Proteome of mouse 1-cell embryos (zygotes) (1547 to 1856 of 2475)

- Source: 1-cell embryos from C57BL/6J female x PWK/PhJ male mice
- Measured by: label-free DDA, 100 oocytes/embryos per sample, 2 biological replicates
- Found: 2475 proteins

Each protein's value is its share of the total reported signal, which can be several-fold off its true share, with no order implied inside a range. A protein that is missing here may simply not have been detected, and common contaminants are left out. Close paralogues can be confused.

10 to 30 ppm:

| Symbol | Name |
| --- | --- |
| Abcb6 | ATP-binding cassette sub-family B member 6 |
| Abcf1 | ATP-binding cassette sub-family F member 1 |
| Acad11 | Acyl-CoA dehydrogenase family member 11 |
| Actl6a | Actin-like protein 6A |
| Actr10 | Actin-related protein 10 |
| Add1 | Alpha-adducin |
| Adrm1 | Proteasomal ubiquitin receptor ADRM1 |
| Agfg1 | Arf-GAP domain and FG repeat-containing protein 1 |
| Ahcyl2 | Putative adenosylhomocysteinase 3 |
| Aktip | AKT-interacting protein |
| Alg1 | Chitobiosyldiphosphodolichol beta-mannosyltransferase |
| Anln | Anillin |
| Api5 | Apoptosis inhibitor 5 |
| Arf6 | ADP-ribosylation factor 6 |
| Arhgef16 | Rho guanine nucleotide exchange factor 16 |
| Arl2 | ADP-ribosylation factor-like protein 2 |
| Armc1 | Armadillo repeat-containing protein 1 |
| Atf6 | Cyclic AMP-dependent transcription factor ATF-6 alpha |
| Atg12 | Ubiquitin-like protein ATG12 |
| Atp13a1 | Endoplasmic reticulum transmembrane helix translocase |
| Atp1b1 | Sodium/potassium-transporting ATPase subunit beta-1 |
| Birc6 | Dual E2 ubiquitin-conjugating enzyme/E3 ubiquitin-protein ligase BIRC6 |
| Btbd10 | BTB/POZ domain-containing protein 10 |
| Bzw1 | eIF5-mimic protein 2 |
| Carmil1 | F-actin-uncapping protein LRRC16A |
| Cbx1 | Chromobox protein homolog 1 |
| Cd151 | CD151 antigen |
| Cd55 | Complement decay-accelerating factor, GPI-anchored |
| Cdc42bpb | Serine/threonine-protein kinase MRCK beta |
| Cdc42se2 | CDC42 small effector protein 2 |
| Cetn2 | Centrin-2 |
| Chp1 | Calcineurin B homologous protein 1 |
| Cks2 | Cyclin-dependent kinases regulatory subunit 2 |
| Cnot11 | CCR4-NOT transcription complex subunit 11 |
| Cnot9 | CCR4-NOT transcription complex subunit 9 |
| Cpne1 | Copine-1 |
| Cpsf2 | Cleavage and polyadenylation specificity factor subunit 2 |
| Crkl | Crk-like protein |
| Ctnna2 | Catenin alpha-2 |
| Cul2 | Cullin-2 |
| Cuta | Protein CutA |
| Cutc | Copper homeostasis protein cutC homolog |
| Cyth2 | Cytohesin-2 |
| Dab2 | Disabled homolog 2 |
| Dcps | m7GpppX diphosphatase |
| Dek | Protein DEK |
| Dennd4c | DENN domain-containing protein 4C |
| Dicer1 | Endoribonuclease Dicer |
| Dnajc5 | DnaJ homolog subfamily C member 5 |
| Dsn1 | Kinetochore-associated protein DSN1 homolog |
| Dusp14 | Dual specificity protein phosphatase 14 |
| Edrf1 | Erythroid differentiation-related factor 1 |
| Eif3f | Eukaryotic translation initiation factor 3 subunit F |
| Eif3h | Eukaryotic translation initiation factor 3 subunit H |
| Elac2 | Zinc phosphodiesterase ELAC protein 2 |
| Emc8 | ER membrane protein complex subunit 8 |
| Erich5 | Glutamate-rich protein 5 |
| Erlin2 | Erlin-2 |
| Ermp1 | Endoplasmic reticulum metallopeptidase 1 |
| Ero1a | ERO1-like protein alpha |
| Fars2 | Phenylalanine--tRNA ligase, mitochondrial |
| Fasn | Fatty acid synthase |
| Fbxo30 | F-box only protein 30 |
| Fermt2 | Fermitin family homolog 2 |
| Fhip1a | FHF complex subunit HOOK-interacting protein 1A |
| Fkbp3 | Peptidyl-prolyl cis-trans isomerase FKBP3 |
| Fkbp8 | Peptidyl-prolyl cis-trans isomerase FKBP8 |
| Fmnl3 | Formin-like protein 3 |
| Focad | Focadhesin |
| Fut11 | GDP-fucose protein O-fucosyltransferase 4 |
| Gga3 | ADP-ribosylation factor-binding protein GGA3 |
| Glo1 | Lactoylglutathione lyase |
| Gnpat | Dihydroxyacetone phosphate acyltransferase |
| Golga4 | Golgin subfamily A member 4 |
| Gstk1 | Glutathione S-transferase kappa 1 |
| Gtf2a1 | Transcription initiation factor IIA subunit 1 |
| Gtse1 | G2 and S phase-expressed protein 1 |
| Gucy2d | Guanylate cyclase D |
| H1.8 | Histone H1.8 |
| H2az2/H2az1 | Histone H2A.V |
| H2bc1 | Histone H2B type 1-A |
| Hacd3 | Very-long-chain (3R)-3-hydroxyacyl-CoA dehydratase 3 |
| Hccs | Holocytochrome c-type synthase |
| Hdhd5 | Haloacid dehalogenase-like hydrolase domain-containing 5 |
| Hikeshi | Protein Hikeshi |
| Hip1r | Huntingtin-interacting protein 1-related protein |
| Hm13 | Signal peptide peptidase |
| Hmgb1 | High mobility group protein B1 |
| Hnrnpab | Heterogeneous nuclear ribonucleoprotein A/B |
| Hnrnpul2 | Heterogeneous nuclear ribonucleoprotein U-like protein 2 |
| Hprt1 | Hypoxanthine-guanine phosphoribosyltransferase |
| Ide | Insulin-degrading enzyme |
| Ifitm3 | Interferon-induced transmembrane protein 3 |
| Ilf2 | Interleukin enhancer-binding factor 2 |
| Kif2a | Kinesin-like protein KIF2A |
| Kif4 | Chromosome-associated kinesin KIF4 |
| Lamtor4 | Ragulator complex protein LAMTOR4 |
| Larp4 | La-related protein 4 |
| Larp4b | La-related protein 4B |
| Lrch4 | Leucine-rich repeat and calponin homology domain-containing protein 4 |
| Lrrc57 | Leucine-rich repeat-containing protein 57 |
| Map2k2 | Dual specificity mitogen-activated protein kinase kinase 2 |
| Mcee | Methylmalonyl-CoA epimerase, mitochondrial |
| Med24 | Mediator of RNA polymerase II transcription subunit 24 |
| Msh2 | DNA mismatch repair protein Msh2 |
| Msra | Mitochondrial peptide methionine sulfoxide reductase |
| Msrb3 | Methionine-R-sulfoxide reductase B3, mitochondrial |
| Mtss1 | Protein MTSS 1 |
| Mtx1 | Metaxin-1 |
| Mycbp | c-Myc-binding protein |
| Nbr1 | Next to BRCA1 gene 1 protein |
| Nckap1 | Nck-associated protein 1 |
| Ndrg4 | Protein NDRG4 |
| Ndufa5 | NADH dehydrogenase [ubiquinone] 1 alpha subcomplex subunit 5 |
| Ndufaf5 | Arginine-hydroxylase NDUFAF5, mitochondrial |
| Ndufs5 | NADH dehydrogenase [ubiquinone] iron-sulfur protein 5 |
| Ndufs7 | NADH dehydrogenase [ubiquinone] iron-sulfur protein 7, mitochondrial |
| Nfu1 | NFU1 iron-sulfur cluster scaffold homolog, mitochondrial |
| Nhlrc2 | NHL repeat-containing protein 2 |
| Nras | GTPase NRas |
| Nrbp1 | Nuclear receptor-binding protein |
| Nubpl | Iron-sulfur cluster transfer protein NUBPL |
| Nudcd2 | NudC domain-containing protein 2 |
| Nudt14 | Uridine diphosphate glucose pyrophosphatase NUDT14 |
| Nudt7 | Peroxisomal coenzyme A diphosphatase NUDT7 |
| Nufip2 | FMR1-interacting protein NUFIP2 |
| Nup107 | Nuclear pore complex protein Nup107 |
| Nup214 | Nuclear pore complex protein Nup214 |
| Pacs1 | Phosphofurin acidic cluster sorting protein 1 |
| Pank3 | Pantothenate kinase 3 |
| Pcbd2 | Pterin-4-alpha-carbinolamine dehydratase 2 |
| Pdap1 | 28 kDa heat- and acid-stable phosphoprotein |
| Pex1 | Peroxisomal ATPase PEX1 |
| Phf5a | PHD finger-like domain-containing protein 5A |
| Picalm | Phosphatidylinositol-binding clathrin assembly protein |
| Pip4k2c | Phosphatidylinositol 5-phosphate 4-kinase type-2 gamma |
| Plk1 | Serine/threonine-protein kinase PLK1 |
| Plpp3 | Phospholipid phosphatase 3 |
| Pls3 | Plastin-3 |
| Polr2c | DNA-directed RNA polymerase II subunit RPB3 |
| Ppip5k2 | Inositol hexakisphosphate and diphosphoinositol-pentakisphosphate kinase 2 |
| Ppm1a | Protein phosphatase 1A |
| Ppm1f | Protein phosphatase 1F |
| Ppp1cc | Serine/threonine-protein phosphatase PP1-gamma catalytic subunit |
| Ppp2r2a | Serine/threonine-protein phosphatase 2A 55 kDa regulatory subunit B alpha isoform |
| Ppp4r1 | Serine/threonine-protein phosphatase 4 regulatory subunit 1 |
| Prkab1 | 5'-AMP-activated protein kinase subunit beta-1 |
| Prkag1 | 5'-AMP-activated protein kinase subunit gamma-1 |
| Prkar1a | cAMP-dependent protein kinase type I-alpha regulatory subunit |
| Prodh | Proline dehydrogenase 1, mitochondrial |
| Prpf6 | Pre-mRNA-processing factor 6 |
| Prpf8 | Pre-mRNA-processing-splicing factor 8 |
| Psmb7 | Proteasome subunit beta type-7 |
| Psme3ip1 | PSME3-interacting protein |
| Ptbp1 | Polypyrimidine tract-binding protein 1 |
| Ptpn21 | Tyrosine-protein phosphatase non-receptor type 21 |
| Pygb | Glycogen phosphorylase, brain form |
| Q8BGC1 | UPF0489 protein C5orf22 homolog |
| Rab27a | Ras-related protein Rab-27A |
| Rasa2 | Ras GTPase-activating protein 2 |
| Rbm39 | RNA-binding protein 39 |
| Rbpms2 | RNA-binding protein with multiple splicing 2 |
| Retreg3 | Reticulophagy regulator 3 |
| Rmdn1 | Regulator of microtubule dynamics protein 1 |
| Rnf2 | E3 ubiquitin-protein ligase RING2 |
| Rock1 | Rho-associated protein kinase 1 |
| Rock2 | Rho-associated protein kinase 2 |
| Rpap3 | RNA polymerase II-associated protein 3 |
| Rpl28 | Large ribosomal subunit protein eL28 |
| Rpl30 | Large ribosomal subunit protein eL30 |
| Rpl34 | Large ribosomal subunit protein eL34 |
| Rps6ka3 | Ribosomal protein S6 kinase alpha-3 |
| Safb/Safb2 | Scaffold attachment factor B1 |
| Scyl1 | N-terminal kinase-like protein |
| Sec63 | Translocation protein SEC63 homolog |
| Serpinb6 | Serpin B6 |
| Set | Protein SET |
| Sf3a1 | Splicing factor 3A subunit 1 |
| Sf3b3 | Splicing factor 3B subunit 3 |
| Sh3glb1 | Endophilin-B1 |
| Shmt2 | Serine hydroxymethyltransferase, mitochondrial |
| Sin3a | Paired amphipathic helix protein Sin3a |
| Slc11a2 | Natural resistance-associated macrophage protein 2 |
| Slc25a10 | Mitochondrial dicarboxylate carrier |
| Smug1 | Single-strand selective monofunctional uracil DNA glycosylase |
| Snrpa1 | U2 small nuclear ribonucleoprotein A' |
| Snrpe | Small nuclear ribonucleoprotein E |
| Snx11 | Sorting nexin-11 |
| Snx18 | Sorting nexin-18 |
| Spart | Spartin |
| Spc24 | Kinetochore protein Spc24 |
| Sptan1 | Spectrin alpha chain, non-erythrocytic 1 |
| Srp54 | Signal recognition particle subunit SRP54 |
| Srsf5 | Serine/arginine-rich splicing factor 5 |
| Srsf7 | Serine/arginine-rich splicing factor 7 |
| Stt3a | Dolichyl-diphosphooligosaccharide--protein glycosyltransferase subunit STT3A |
| Stx8 | Syntaxin-8 |
| Syngr3 | Synaptogyrin-3 |
| Synrg | Synergin gamma |
| Taf7 | Transcription initiation factor TFIID subunit 7 |
| Tbc1d1 | TBC1 domain family member 1 |
| Tcl1b4 | Protein TCL1B4 |
| Tet3 | Methylcytosine dioxygenase TET3 |
| Tex2 | Testis-expressed protein 2 |
| Tfb1m | Dimethyladenosine transferase 1, mitochondrial |
| Thumpd1 | THUMP domain-containing protein 1 |
| Timm9 | Mitochondrial import inner membrane translocase subunit Tim9 |
| Tiprl | TIP41-like protein |
| Tm9sf3 | Transmembrane 9 superfamily member 3 |
| Tmem30a | Cell cycle control protein 50A |
| Tmpo | Lamina-associated polypeptide 2, isoforms alpha/zeta |
| Tom1l2 | TOM1-like protein 2 |
| Tpr | Nucleoprotein TPR |
| Trappc11 | Trafficking protein particle complex subunit 11 |
| Trappc3 | Trafficking protein particle complex subunit 3 |
| Trim11 | E3 ubiquitin-protein ligase TRIM11 |
| Trim32 | E3 ubiquitin-protein ligase TRIM32 |
| Trim75 | Tripartite motif-containing protein 75 |
| Trip13 | Pachytene checkpoint protein 2 homolog |
| Ttc5 | Tetratricopeptide repeat protein 5 |
| Ubac2 | Ubiquitin-associated domain-containing protein 2 |
| Ubap2 | Ubiquitin-associated protein 2 |
| Ube2c | Ubiquitin-conjugating enzyme E2 C |
| Ube2e1 | Ubiquitin-conjugating enzyme E2 E1 |
| Ube2t | Ubiquitin-conjugating enzyme E2 T |
| Ube4b | Ubiquitin conjugation factor E4 B |
| Ufd1 | Ubiquitin recognition factor in ER-associated degradation protein 1 |
| Ugp2 | UTP--glucose-1-phosphate uridylyltransferase |
| Vcpkmt | Protein N-lysine methyltransferase METTL21D |
| Vps33b | Vacuolar protein sorting-associated protein 33B |
| Wbp2 | WW domain-binding protein 2 |
| Wdr37 | WD repeat-containing protein 37 |
| Zc3h6 | Zinc finger CCCH domain-containing protein 6 |
| Zswim3 | Zinc finger SWIM domain-containing protein 3 |

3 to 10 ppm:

| Symbol | Name |
| --- | --- |
| Abl2 | Tyrosine-protein kinase ABL2 |
| Acad9 | Complex I assembly factor ACAD9, mitochondrial |
| Acsf2 | Medium-chain acyl-CoA ligase ACSF2, mitochondrial |
| Aldh16a1 | Aldehyde dehydrogenase family 16 member A1 |
| Atp6v0a1 | V-type proton ATPase 116 kDa subunit a 1 |
| Aurka | Aurora kinase A |
| Ccdc47 | PAT complex subunit CCDC47 |
| Cds1 | Phosphatidate cytidylyltransferase 1 |
| Cds2 | Phosphatidate cytidylyltransferase 2 |
| Ctnnd1 | Catenin delta-1 |
| Dctn6 | Dynactin subunit 6 |
| Dpm1 | Dolichol-phosphate mannosyltransferase subunit 1 |
| Dynlt1 | Dynein light chain Tctex-type 1 |
| Eif2b4 | Translation initiation factor eIF2B subunit delta |
| Epb41l5 | Band 4.1-like protein 5 |
| Flii | Protein flightless-1 homolog |
| Get4 | Golgi to ER traffic protein 4 homolog |
| Gnpnat1 | Glucosamine 6-phosphate N-acetyltransferase |
| Gpcpd1 | Glycerophosphocholine phosphodiesterase GPCPD1 |
| Gsta2/Gsta1 | Glutathione S-transferase A2 |
| Itga6 | Integrin alpha-6 |
| Jup | Junction plakoglobin |
| Kct2 | Keratinocyte-associated transmembrane protein 2 |
| Khdc1a | KH homology domain-containing protein 1A |
| Mcmbp | Mini-chromosome maintenance complex-binding protein |
| Mien1 | Migration and invasion enhancer 1 |
| Mtarc2 | Mitochondrial amidoxime reducing component 2 |
| Naa11 | N-alpha-acetyltransferase 11 |
| Nat14 | Probable N-acetyltransferase 14 |
| Ndufaf3 | NADH dehydrogenase [ubiquinone] 1 alpha subcomplex assembly factor 3 |
| Ndufb4 | NADH dehydrogenase [ubiquinone] 1 beta subcomplex subunit 4 |
| Ndufb9 | NADH dehydrogenase [ubiquinone] 1 beta subcomplex subunit 9 |
| Ndufc2 | NADH dehydrogenase [ubiquinone] 1 subunit C2 |
| Necap1 | Adaptin ear-binding coat-associated protein 1 |
| Nif3l1 | NIF3-like protein 1 |
| Nin | Ninein |
| Nudt9 | ADP-ribose pyrophosphatase, mitochondrial |
| Nup35 | Nucleoporin NUP35 |
| Otub2 | Ubiquitin thioesterase OTUB2 |
| Pdk3 | [Pyruvate dehydrogenase (acetyl-transferring)] kinase isozyme 3, mitochondrial |
| Ppa2 | Inorganic pyrophosphatase 2, mitochondrial |
| Prxl2a | Peroxiredoxin-like 2A |
| Rab38 | Ras-related protein Rab-38 |
| Rnf170 | E3 ubiquitin-protein ligase RNF170 |
| Rnf220 | E3 ubiquitin-protein ligase Rnf220 |
| Rnf25 | E3 ubiquitin-protein ligase RNF25 |
| Rpl36a | Large ribosomal subunit protein eL42 |
| Rpl38 | Large ribosomal subunit protein eL38 |
| Scamp2 | Secretory carrier-associated membrane protein 2 |
| Septin7 | Septin-7 |
| Sf3b4 | Splicing factor 3B subunit 4 |
| Slc25a35 | Solute carrier family 25 member 35 |
| Spast | Spastin |
| Spats2 | Spermatogenesis-associated serine-rich protein 2 |
| Spcs1 | Signal peptidase complex subunit 1 |
| Srp68 | Signal recognition particle subunit SRP68 |
| Stx7 | Syntaxin-7 |
| Synj2bp | Synaptojanin-2-binding protein |
| Syvn1 | E3 ubiquitin-protein ligase synoviolin |
| Tacc1 | Transforming acidic coiled-coil-containing protein 1 |
| Tarbp2 | RISC-loading complex subunit TARBP2 |
| Tdrd1 | Tudor domain-containing protein 1 |
| Timm13 | Mitochondrial import inner membrane translocase subunit Tim13 |
| Tmem72 | Transmembrane protein 72 |
| Tmod3 | Tropomodulin-3 |
| Tnfaip8 | Tumor necrosis factor alpha-induced protein 8 |
| Trappc12 | Trafficking protein particle complex subunit 12 |
| Trmt11 | tRNA (guanine(10)-N(2))-methyltransferase TRMT11 |
| Trps1 | Zinc finger transcription factor Trps1 |
| Uqcc1 | Ubiquinol-cytochrome c reductase complex assembly factor 1 |
| Uvrag | UV radiation resistance-associated protein |
| Vipas39 | Spermatogenesis-defective protein 39 homolog |
| Wdhd1 | WD repeat and HMG-box DNA-binding protein 1 |
| Wdr11 | WD repeat-containing protein 11 |
| Wnk1 | Serine/threonine-protein kinase WNK1 |
| Zbtb8os | Protein archease |